Flavobacterium johnsoniae Probable transaldolase (tal)

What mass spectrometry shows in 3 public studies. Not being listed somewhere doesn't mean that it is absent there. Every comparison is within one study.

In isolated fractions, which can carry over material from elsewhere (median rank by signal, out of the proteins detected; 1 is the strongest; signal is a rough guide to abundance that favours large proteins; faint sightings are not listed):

- cultured cells, soluble fraction: #100 of 2400 (1 study)
- cultured cells, culture medium: #280 of 1200 (1 study)
- cultured cells, membranes: #410 of 1700 (2 studies, 380 to 440)
- cultured cells, outer membrane: #540 of 1800 (1 study)